**ASA1 (Mitochondrial F1F0 ATP synthase associated 60.6 kDa protein), Chlamydomonas reinhardtii**

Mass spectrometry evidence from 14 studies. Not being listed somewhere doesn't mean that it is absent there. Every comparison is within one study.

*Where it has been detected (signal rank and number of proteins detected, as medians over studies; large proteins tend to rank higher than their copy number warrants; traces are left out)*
  cultured cells | #170 of 1900 (11 studies, middle half 80 to 240)

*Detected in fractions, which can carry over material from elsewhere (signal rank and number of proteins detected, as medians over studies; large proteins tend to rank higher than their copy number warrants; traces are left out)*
  cultured cells, mitochondria | #6 of 600 (1 study)
  cultured cells, thylakoid membranes | #30 of 1300 (1 study)
  cultured cells, membranes | #110 of 1800 (1 study)
  chloroplasts, thylakoid membranes | #63 of 380 (1 study)